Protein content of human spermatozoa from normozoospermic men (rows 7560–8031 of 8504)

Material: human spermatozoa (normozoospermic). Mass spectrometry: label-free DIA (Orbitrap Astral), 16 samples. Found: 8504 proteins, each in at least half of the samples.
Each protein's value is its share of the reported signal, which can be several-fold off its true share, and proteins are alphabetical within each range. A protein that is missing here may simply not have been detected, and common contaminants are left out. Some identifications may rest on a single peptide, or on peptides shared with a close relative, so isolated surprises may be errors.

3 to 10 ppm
- ACAP1 – Arf-GAP with coiled-coil, ANK repeat and PH domain-containing protein 1
- ACOX2 – Peroxisomal acyl-coenzyme A oxidase 2
- ACYP2 – Acylphosphatase-2
- ANKIB1 – Ankyrin repeat and IBR domain-containing protein 1
- AP1AR – AP-1 complex-associated regulatory protein
- ARHGAP44 – Rho GTPase-activating protein 44
- AXL – Tyrosine-protein kinase receptor UFO
- CD163 – Scavenger receptor cysteine-rich type 1 protein M130
- CD2BP2 – CD2 antigen cytoplasmic tail-binding protein 2
- CDK14 – Cyclin-dependent kinase 14
- CNTN4 – Contactin-4
- COCH – Cochlin
- COL6A1 – Collagen alpha-1(VI) chain
- COP1 – E3 ubiquitin-protein ligase COP1
- COQ5 – 2-methoxy-6-polyprenyl-1,4-benzoquinol methylase, mitochondrial
- DEFB1 – Beta-defensin 1
- DHX38 – Pre-mRNA-splicing factor ATP-dependent RNA helicase PRP16
- DNAAF1 – Dynein axonemal assembly factor 1
- DUS1L – tRNA-dihydrouridine(16/17) synthase [NAD(P)(+)]-like
- ECE1 – Endothelin-converting enzyme 1
- EDA – Ectodysplasin-A
- EXOSC1 – Exosome complex component CSL4
- FAM20B – Glycosaminoglycan xylosylkinase
- FBXL14 – F-box/LRR-repeat protein 14
- FCRLB – Fc receptor-like B
- FIP1L1 – Pre-mRNA 3'-end-processing factor FIP1
- GARRE1 – Granule associated Rac and RHOG effector protein 1
- GLB1L2 – Beta-galactosidase-1-like protein 2
- GPT – Alanine aminotransferase 1
- HCFC1 – Host cell factor 1
- HOMEZ – Homeobox and leucine zipper protein Homez
- HSF5 – Heat shock factor protein 5
- IRS1 – Insulin receptor substrate 1
- ISCA1 – Iron-sulfur cluster assembly 1 homolog, mitochondrial
- KATNAL1 – Katanin p60 ATPase-containing subunit A-like 1
- KIAA1217 – Sickle tail protein homolog
- KLHL28 – Kelch-like protein 28
- LPCAT1 – Lysophosphatidylcholine acyltransferase 1
- LPXN – Leupaxin
- MAGEB1 – Melanoma-associated antigen B1
- MED14 – Mediator of RNA polymerase II transcription subunit 14
- MGP – Matrix Gla protein
- MPP7 – MAGUK p55 subfamily member 7
- MPZL2 – Myelin protein zero-like protein 2
- MT2A/MT1A/MT1G/… – Metallothionein-2
- MTMR10 – Myotubularin-related protein 10
- MTRFR – Mitochondrial translation release factor in rescue
- NCAPH – Condensin complex subunit 2
- NDFIP2 – NEDD4 family-interacting protein 2
- NXT2 – NTF2-related export protein 2
- PDE4DIP – Myomegalin
- PI4KB – Phosphatidylinositol 4-kinase beta
- POLR3E – DNA-directed RNA polymerase III subunit RPC5
- POT1 – Protection of telomeres protein 1
- PPP1R37 – Protein phosphatase 1 regulatory subunit 37
- PRMT8 – Protein arginine N-methyltransferase 8
- PRPF40A – Pre-mRNA-processing factor 40 homolog A
- PSD4 – PH and SEC7 domain-containing protein 4
- RAB40C – Ras-related protein Rab-40C
- RASGRP4 – RAS guanyl-releasing protein 4
- RCBTB1 – RCC1 and BTB domain-containing protein 1
- RNPEPL1 – Aminopeptidase RNPEPL1
- ROBO1 – Roundabout homolog 1
- SLC15A1 – Solute carrier family 15 member 1
- SLC35B3 – Adenosine 3'-phospho 5'-phosphosulfate transporter 2
- SMAGP – Small cell adhesion glycoprotein
- SMARCB1 – SWI/SNF-related matrix-associated actin-dependent regulator of chromatin subfamily B member 1
- STARD5 – StAR-related lipid transfer protein 5
- STXBP4 – Syntaxin-binding protein 4
- SYT17 – Synaptotagmin-17
- TAB3 – TGF-beta-activated kinase 1 and MAP3K7-binding protein 3
- TTLL9 – Probable tubulin polyglutamylase TTLL9
- WDR82 – WD repeat-containing protein 82

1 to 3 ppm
- ABCD4 – Lysosomal cobalamin transporter ABCD4
- ACTRT1 – Actin-related protein T1
- AKAP8L – A-kinase anchor protein 8-like
- ALDH1B1 – Aldehyde dehydrogenase X, mitochondrial
- AMER2 – APC membrane recruitment protein 2
- ANAPC10 – Anaphase-promoting complex subunit 10
- ANKRD7 – Ankyrin repeat domain-containing protein 7
- ANKS3 – Ankyrin repeat and SAM domain-containing protein 3
- ANXA8/ANXA8L1 – Annexin A8
- ARHGAP10 – Rho GTPase-activating protein 10
- ARHGAP25 – Rho GTPase-activating protein 25
- ARHGAP32 – Rho GTPase-activating protein 32
- ARHGAP45 – Rho GTPase-activating protein 45
- ARHGEF28 – Rho guanine nucleotide exchange factor 28
- ARL14EP – ARL14 effector protein
- ARMCX5 – Armadillo repeat-containing X-linked protein 5
- ARSG – Arylsulfatase G
- ARSK – Arylsulfatase K
- ASB5 – Ankyrin repeat and SOCS box protein 5
- ASIP – Agouti-signaling protein
- B3GLCT – Beta-1,3-glucosyltransferase
- BAZ1A – Bromodomain adjacent to zinc finger domain protein 1A
- BCKDK – Branched-chain alpha-ketoacid dehydrogenase kinase
- BCL2 – Apoptosis regulator Bcl-2
- BLOC1S3 – Biogenesis of lysosome-related organelles complex 1 subunit 3
- BMERB1 – bMERB domain-containing protein 1
- BMP7 – Bone morphogenetic protein 7
- BPIFB2 – BPI fold-containing family B member 2
- BRD8 – Bromodomain-containing protein 8
- BRIX1 – Ribosome biogenesis protein BRX1 homolog
- BTAF1 – TATA-binding protein-associated factor 172
- C11orf52 – Uncharacterized protein C11orf52
- CAMSAP3 – Calmodulin-regulated spectrin-associated protein 3
- CBLC – E3 ubiquitin-protein ligase CBL-C
- CBS – Cystathionine beta-synthase
- CBX5 – Chromobox protein homolog 5
- CC2D2A – Coiled-coil and C2 domain-containing protein 2A
- CCDC13 – Coiled-coil domain-containing protein 13
- CCDC170 – Coiled-coil domain-containing protein 170
- CCDC30 – Coiled-coil domain-containing protein 30
- CCDC51 – Mitochondrial potassium channel
- CCDC74B – Coiled-coil domain-containing protein 74B
- CD302 – CD302 antigen
- CDC14C – Dual specificity protein phosphatase CDC14C
- CDIN1 – CDAN1-interacting nuclease 1
- CDNF – Cerebral dopamine neurotrophic factor
- CELSR2 – Cadherin EGF LAG seven-pass G-type receptor 2
- CEP164 – Centrosomal protein of 164 kDa
- CEP170B – Centrosomal protein of 170 kDa protein B
- CERS5 – Ceramide synthase 5
- CGREF1 – Cell growth regulator with EF hand domain protein 1
- CHD1L – Chromodomain-helicase-DNA-binding protein 1-like
- CILP2 – Cartilage intermediate layer protein 2
- CIT – Citron Rho-interacting kinase
- CLDN2 – Claudin-2
- CLN3 – Battenin
- CNTRL – Centriolin
- COL14A1 – Collagen alpha-1(XIV) chain
- CORO6 – Coronin-6
- CPSF4 – Cleavage and polyadenylation specificity factor subunit 4
- CROCC – Rootletin
- CSGALNACT1 – Chondroitin sulfate N-acetylgalactosaminyltransferase 1
- CSTF1 – Cleavage stimulation factor subunit 1
- CTDSPL – CTD small phosphatase-like protein
- CTNNA2 – Catenin alpha-2
- CWC22 – Pre-mRNA-splicing factor CWC22 homolog
- CWF19L1 – CWF19-like protein 1
- CYP7B1 – Cytochrome P450 7B1
- DAB2 – Disabled homolog 2
- DAB2IP – Disabled homolog 2-interacting protein
- DCP2 – m7GpppN-mRNA hydrolase
- DCUN1D3 – DCN1-like protein 3
- DDX18 – ATP-dependent RNA helicase DDX18
- DEPDC5 – GATOR1 complex protein DEPDC5
- DES – Desmin
- DGKZ – Diacylglycerol kinase zeta
- DMBT1 – Scavenger receptor cysteine-rich domain-containing protein DMBT1
- DMC1 – Meiotic recombination protein DMC1/LIM15 homolog
- DNAAF2 – Protein kintoun
- DNAH5 – Dynein axonemal heavy chain 5
- DNAJB14 – DnaJ homolog subfamily B member 14
- DOCK4 – Dedicator of cytokinesis protein 4
- DSG3 – Desmoglein-3
- DSTYK – Dual serine/threonine and tyrosine protein kinase
- DUOX2 – Dual oxidase 2
- DYRK1B – Dual specificity tyrosine-phosphorylation-regulated kinase 1B
- ECHDC2 – Enoyl-CoA hydratase domain-containing protein 2, mitochondrial
- EFCAB7 – EF-hand calcium-binding domain-containing protein 7
- EGFR – Epidermal growth factor receptor
- ELMO1 – Engulfment and cell motility protein 1
- EMILIN2 – EMILIN-2
- ENDOV – Endonuclease V
- EPB41 – Protein 4.1
- ERAP2 – Endoplasmic reticulum aminopeptidase 2
- ERV3-1 – Endogenous retrovirus group 3 member 1 Env polyprotein
- ERVK-18 – Endogenous retrovirus group K member 18 Pro protein
- EXD2 – Exonuclease 3'-5' domain-containing protein 2
- EXOSC5 – Exosome complex component RRP46
- EXOSC9 – Exosome complex component RRP45
- EXT1 – Exostosin-1
- FABP12 – Fatty acid-binding protein 12
- FAM120C – Constitutive coactivator of PPAR-gamma-like protein 2
- FAM221A – Protein FAM221A
- FAR1 – Fatty acyl-CoA reductase 1
- FBN2 – Fibrillin-2
- FEM1B – Protein fem-1 homolog B
- FHL2 – Four and a half LIM domains protein 2
- FNDC3B – Fibronectin type III domain-containing protein 3B
- FOXO3 – Forkhead box protein O3
- FOXRED2 – FAD-dependent oxidoreductase domain-containing protein 2
- FUT2 – Galactoside alpha-(1,2)-fucosyltransferase 2
- GALNT10 – Polypeptide N-acetylgalactosaminyltransferase 10
- GARNL3 – GTPase-activating Rap/Ran-GAP domain-like protein 3
- GAS7 – Growth arrest-specific protein 7
- GATM – Glycine amidinotransferase, mitochondrial
- GDPD3 – Lysophospholipase D GDPD3
- GFRA1 – GDNF family receptor alpha-1
- GLYATL1B – Putative glycine N-acyltransferase-like protein 1B
- GNA15 – Guanine nucleotide-binding protein subunit alpha-15
- GNPTAB – N-acetylglucosamine-1-phosphotransferase subunits alpha/beta
- GON4L – GON-4-like protein
- GPAT3 – Glycerol-3-phosphate acyltransferase 3
- GPLD1 – Phosphatidylinositol-glycan-specific phospholipase D
- GPM6A – Neuronal membrane glycoprotein M6-a
- GPR180 – Integral membrane protein GPR180
- GRAMD1C – Protein Aster-C
- GRAMD2B – GRAM domain-containing protein 2B
- GREM2 – Gremlin-2
- GTSF1 – Gametocyte-specific factor 1
- H1-10 – Histone H1.10
- HAAO – 3-hydroxyanthranilate 3,4-dioxygenase
- HAPLN3 – Hyaluronan and proteoglycan link protein 3
- HARBI1 – Putative nuclease HARBI1
- HAUS6 – HAUS augmin-like complex subunit 6
- HDAC4 – Histone deacetylase 4
- HDGF – Hepatoma-derived growth factor
- HDGFL3 – Hepatoma-derived growth factor-related protein 3
- HEATR1 – HEAT repeat-containing protein 1
- HGSNAT – Heparan-alpha-glucosaminide N-acetyltransferase
- HLA-DQB1 – HLA class II histocompatibility antigen, DQ beta 1 chain
- HOMER2 – Homer protein homolog 2
- HPD – 4-hydroxyphenylpyruvate dioxygenase
- HPS4 – BLOC-3 complex member HPS4
- HPS5 – BLOC-2 complex member HPS5
- HTRA4 – Serine protease HTRA4
- HYAL2 – Hyaluronidase-2
- IDS – Iduronate 2-sulfatase
- IFI35 – Interferon-induced 35 kDa protein
- IGSF10 – Immunoglobulin superfamily member 10
- IL20RA – Interleukin-20 receptor subunit alpha
- INTS2 – Integrator complex subunit 2
- INTS3 – Integrator complex subunit 3
- INTS7 – Integrator complex subunit 7
- ITGA2 – Integrin alpha-2
- ITGB4 – Integrin beta-4
- ITSN2 – Intersectin-2
- JAK2 – Tyrosine-protein kinase JAK2
- KAT8 – Histone acetyltransferase KAT8
- KIF5A – Kinesin heavy chain isoform 5A
- KLK10 – Kallikrein-10
- KPTN – KICSTOR complex protein kaptin
- LAMC2 – Laminin subunit gamma-2
- LARGE2 – Xylosyl- and glucuronyltransferase LARGE2
- LARP6 – La-related protein 6
- LCA5 – Lebercilin
- LCA5L – Lebercilin-like protein
- LIG4 – DNA ligase 4
- LILRB2 – Leukocyte immunoglobulin-like receptor subfamily B member 2
- LIPH – Lipase member H
- LLGL2 – LLGL scribble cell polarity complex component 2
- LMBR1L – Protein LMBR1L
- LNX1 – E3 ubiquitin-protein ligase LNX
- LPIN3 – Phosphatidate phosphatase LPIN3
- LRR1 – Leucine-rich repeat protein 1
- LRRC25 – Leucine-rich repeat-containing protein 25
- LRRC58 – Leucine-rich repeat-containing protein 58
- LTB4R – Leukotriene B4 receptor 1
- LYPD3 – Ly6/PLAUR domain-containing protein 3
- LYPD6B – Ly6/PLAUR domain-containing protein 6B
- MAD2L1BP – MAD2L1-binding protein
- MAGEB2 – Melanoma-associated antigen B2
- MAP3K3 – Mitogen-activated protein kinase kinase kinase 3
- MAPDA – N6-Methyl-AMP deaminase
- MAPK11 – Mitogen-activated protein kinase 11
- MARCKSL1 – MARCKS-related protein
- MATN3 – Matrilin-3
- MCF2L – Guanine nucleotide exchange factor DBS
- MED23 – Mediator of RNA polymerase II transcription subunit 23
- MED4 – Mediator of RNA polymerase II transcription subunit 4
- METRNL – Meteorin-like protein
- METTL25 – Probable methyltransferase-like protein 25
- MFSD14A – Hippocampus abundant transcript 1 protein
- MGAT4A – Alpha-1,3-mannosyl-glycoprotein 4-beta-N-acetylglucosaminyltransferase A
- MIF4GD – MIF4G domain-containing protein
- MLX – Max-like protein X
- MORF4L1 – Mortality factor 4-like protein 1
- MPG – DNA-3-methyladenine glycosylase
- MPHOSPH8 – M-phase phosphoprotein 8
- MRPL11 – Large ribosomal subunit protein uL11m
- MRPL13 – Large ribosomal subunit protein uL13m
- MRPL16 – Large ribosomal subunit protein uL16m
- MRPL21 – Large ribosomal subunit protein bL21m
- MRPL3 – Large ribosomal subunit protein uL3m
- MRPL47 – Large ribosomal subunit protein uL29m
- MRPL48 – Large ribosomal subunit protein mL48
- MRPS11 – Small ribosomal subunit protein uS11m
- MRPS14 – Small ribosomal subunit protein uS14m
- MRTFA – Myocardin-related transcription factor A
- MRTO4 – mRNA turnover protein 4 homolog
- MTA1 – Metastasis-associated protein MTA1
- MTCL3 – Microtubule cross-linking factor 3
- MYL9 – Myosin regulatory light polypeptide 9
- NAPB – Beta-soluble NSF attachment protein
- NFASC – Neurofascin
- NFX1 – Transcriptional repressor NF-X1
- NIPAL2 – NIPA-like protein 2
- NIPSNAP3B – Protein NipSnap homolog 3B
- NLE1 – Notchless protein homolog 1
- NOC2L – Nucleolar complex protein 2 homolog
- NOSIP – Nitric oxide synthase-interacting protein
- NOXA1 – NADPH oxidase activator 1
- NPL – N-acetylneuraminate lyase
- NPY – Pro-neuropeptide Y
- NRSN2 – Neurensin-2
- NSMAF – Protein FAN
- NSMCE3 – Non-structural maintenance of chromosomes element 3 homolog
- OGDHL – 2-oxoglutarate dehydrogenase-like, mitochondrial
- OIP5 – Protein Mis18-beta
- OSGIN1 – Oxidative stress-induced growth inhibitor 1
- OTOG – Otogelin
- PABPC1L2A – Polyadenylate-binding protein 1-like 2
- PABPC3 – Polyadenylate-binding protein 3
- PACRGL – PACRG-like protein
- PADI4 – Protein-arginine deiminase type-4
- PALM3 – Paralemmin-3
- PALMD – Palmdelphin
- PCMTD2 – Protein-L-isoaspartate O-methyltransferase domain-containing protein 2
- PDLIM4 – PDZ and LIM domain protein 4
- PECR – Peroxisomal trans-2-enoyl-CoA reductase
- PENK – Proenkephalin-A
- PFKFB3 – 6-phosphofructo-2-kinase/fructose-2,6-bisphosphatase 3
- PI3 – Elafin
- PIGP – Phosphatidylinositol N-acetylglucosaminyltransferase subunit P
- PIK3C2G – Phosphatidylinositol 3-kinase C2 domain-containing subunit gamma
- PITPNC1 – Cytoplasmic phosphatidylinositol transfer protein 1
- PITPNM2 – Membrane-associated phosphatidylinositol transfer protein 2
- PKP2 – Plakophilin-2
- PKP3 – Plakophilin-3
- PKP4 – Plakophilin-4
- PLAC8L1 – PLAC8-like protein 1
- PLEK – Pleckstrin
- PLEKHG4 – Puratrophin-1
- PLXNA2 – Plexin-A2
- PLXNC1 – Plexin-C1
- PNKP – Bifunctional polynucleotide phosphatase/kinase
- PNMA1 – Paraneoplastic antigen Ma1
- POLB – DNA polymerase beta
- POTEM/POTEH/POTEG – Putative POTE ankyrin domain family member M
- PPP1R35 – Protein phosphatase 1 regulatory subunit 35
- PPP4R3C – Protein PPP4R3C
- PPWD1 – Peptidylprolyl isomerase domain and WD repeat-containing protein 1
- PRG3 – Proteoglycan 3
- PTK6 – Protein-tyrosine kinase 6
- PTK7 – Inactive tyrosine-protein kinase 7
- PTPRN2 – Receptor-type tyrosine-protein phosphatase N2
- PTS – 6-pyruvoyl tetrahydrobiopterin synthase
- PXDC1 – PX domain-containing protein 1
- R3HDM2 – R3H domain-containing protein 2
- RAB33A – Ras-related protein Rab-33A
- RAB37 – Ras-related protein Rab-37
- RAD51B – DNA repair protein RAD51 homolog 2
- RAI14 – Ankycorbin
- RASAL2 – Ras GTPase-activating protein nGAP
- RASSF5 – Ras association domain-containing protein 5
- RAVER1 – Ribonucleoprotein PTB-binding 1
- RB1 – Retinoblastoma-associated protein
- RBM4 – RNA-binding protein 4
- RBM44 – RNA-binding protein 44
- RCN3 – Reticulocalbin-3
- RGL3 – Ral guanine nucleotide dissociation stimulator-like 3
- RGS3 – Regulator of G-protein signaling 3
- RHOF – Rho-related GTP-binding protein RhoF
- RIN2 – Ras and Rab interactor 2
- RIPK3 – Receptor-interacting serine/threonine-protein kinase 3
- RNF148 – RING finger protein 148
- RNF149 – E3 ubiquitin-protein ligase RNF149
- RPL39/RPL39P5 – Large ribosomal subunit protein eL39
- RPS6KA2 – Ribosomal protein S6 kinase alpha-2
- RTF1 – RNA polymerase-associated protein RTF1 homolog
- SAMD4A – Protein Smaug homolog 1
- SAMD9 – Sterile alpha motif domain-containing protein 9
- SCAI – Protein SCAI
- SDCBP2 – Syntenin-2
- SDR9C7 – Short-chain dehydrogenase/reductase family 9C member 7
- SECISBP2 – Selenocysteine insertion sequence-binding protein 2
- SECISBP2L – Selenocysteine insertion sequence-binding protein 2-like
- SELENOM – Selenoprotein M
- SENP2 – Sentrin-specific protease 2
- SENP3 – Sentrin-specific protease 3
- SF1 – Splicing factor 1
- SF3A2 – Splicing factor 3A subunit 2
- SFRP2 – Secreted frizzled-related protein 2
- SGF29 – SAGA-associated factor 29
- SH3RF2 – E3 ubiquitin-protein ligase SH3RF2
- SIRT1 – NAD-dependent protein deacetylase sirtuin-1
- SKAP2 – Src kinase-associated phosphoprotein 2
- SLC10A7 – Sodium/bile acid cotransporter 7
- SLC22A23 – Solute carrier family 22 member 23
- SLC22A5 – Organic cation/carnitine transporter 2
- SLC29A3 – Equilibrative nucleoside transporter 3
- SLC35D1 – Nucleotide sugar transporter SLC35D1
- SLC35F5 – Solute carrier family 35 member F5
- SLC4A10 – Sodium-driven chloride bicarbonate exchanger
- SLC4A7 – Sodium bicarbonate cotransporter 3
- SLC5A12 – Sodium-coupled monocarboxylate transporter 2
- SLC9A7 – Sodium/hydrogen exchanger 7
- SLC9A8 – Sodium/hydrogen exchanger 8
- SLCO4C1 – Solute carrier organic anion transporter family member 4C1
- SMARCD2 – SWI/SNF-related matrix-associated actin-dependent regulator of chromatin subfamily D member 2
- SMARCE1 – SWI/SNF-related matrix-associated actin-dependent regulator of chromatin subfamily E member 1
- SMG1 – Serine/threonine-protein kinase SMG1
- SMURF2 – E3 ubiquitin-protein ligase SMURF2
- SNRK – SNF-related serine/threonine-protein kinase
- SNX22 – Sorting nexin-22
- SNX24 – Sorting nexin-24
- SOCS2 – Suppressor of cytokine signaling 2
- SP140 – Nuclear body protein SP140
- SPIN1 – Spindlin-1
- SPP1 – Osteopontin
- STAU2 – Double-stranded RNA-binding protein Staufen homolog 2
- STEAP3 – Metalloreductase STEAP3
- SWSAP1 – ATPase SWSAP1
- SYCE2 – Synaptonemal complex central element protein 2
- TAB2 – TGF-beta-activated kinase 1 and MAP3K7-binding protein 2
- TACC3 – Transforming acidic coiled-coil-containing protein 3
- TAF7L – Transcription initiation factor TFIID subunit 7-like
- TAF9/TAF9B – Transcription initiation factor TFIID subunit 9
- TANK – TRAF family member-associated NF-kappa-B activator
- TAS2R40 – Taste receptor type 2 member 40
- TBL3 – Transducin beta-like protein 3
- TBPL1 – TATA box-binding protein-like 1
- TBRG4 – FAST kinase domain-containing protein 4
- TCOF1 – Treacle protein
- TDRD9 – ATP-dependent RNA helicase TDRD9
- TEPSIN – AP-4 complex accessory subunit Tepsin
- TGFB3 – Transforming growth factor beta-3 proprotein
- TGS1 – Trimethylguanosine synthase
- THBS3 – Thrombospondin-3
- THEMIS2 – Protein THEMIS2
- THOC1 – THO complex subunit 1
- THOC2 – THO complex subunit 2
- TLR3 – Toll-like receptor 3
- TM2D2 – TM2 domain-containing protein 2
- TMA16 – Translation machinery-associated protein 16
- TMEM121B – Transmembrane protein 121B
- TMEM131 – Transmembrane protein 131
- TMEM176B – Transmembrane protein 176B
- TMEM183A – Transmembrane protein 183A
- TMEM234 – Transmembrane protein 234
- TMEM260 – Protein O-mannosyl-transferase TMEM260
- TMEM41B – Transmembrane protein 41B
- TMEM62 – Transmembrane protein 62
- TMLHE – Trimethyllysine dioxygenase, mitochondrial
- TNS3 – Tensin-3
- TOP3B – DNA topoisomerase 3-beta-1
- TP53BP1 – TP53-binding protein 1
- TRAF1 – TNF receptor-associated factor 1
- TRIM46 – Tripartite motif-containing protein 46
- TRIM66 – Tripartite motif-containing protein 66
- TRIOBP – TRIO and F-actin-binding protein
- TRMT1L – tRNA (guanine(27)-N(2))-dimethyltransferase
- TRPC4AP – Short transient receptor potential channel 4-associated protein
- TSPAN33 – Tetraspanin-33
- TSPYL1 – Testis-specific Y-encoded-like protein 1
- TTC9 – Tetratricopeptide repeat protein 9A
- TTLL2 – Probable tubulin polyglutamylase TTLL2
- TTYH3 – Protein tweety homolog 3
- TUBB8B – Tubulin beta 8B
- TUBE1 – Tubulin epsilon chain
- UBE2S – Ubiquitin-conjugating enzyme E2 S
- UBQLN2 – Ubiquilin-2
- UBXN7 – UBX domain-containing protein 7
- UMAD1 – UBAP1-MVB12-associated (UMA)-domain containing protein 1
- UNC13D – Protein unc-13 homolog D
- UNG – Uracil-DNA glycosylase
- UQCC1 – Ubiquinol-cytochrome c reductase complex assembly factor 1
- USP39 – Ubiquitin carboxyl-terminal hydrolase 39
- WDFY2 – WD repeat and FYVE domain-containing protein 2
- WDFY4 – WD repeat- and FYVE domain-containing protein 4
- WDR53 – WD repeat-containing protein 53
- YBX3 – Y-box-binding protein 3
- YTHDF1 – YTH domain-containing family protein 1
- ZC3HC1 – Zinc finger C3HC-type protein 1
- ZCCHC3 – Zinc finger CCHC domain-containing protein 3
- ZFYVE19 – Abscission/NoCut checkpoint regulator
- ZFYVE26 – Zinc finger FYVE domain-containing protein 26
- ZNF207 – BUB3-interacting and GLEBS motif-containing protein ZNF207
- ZNF638 – Zinc finger protein 638
- ZWILCH – Protein zwilch homolog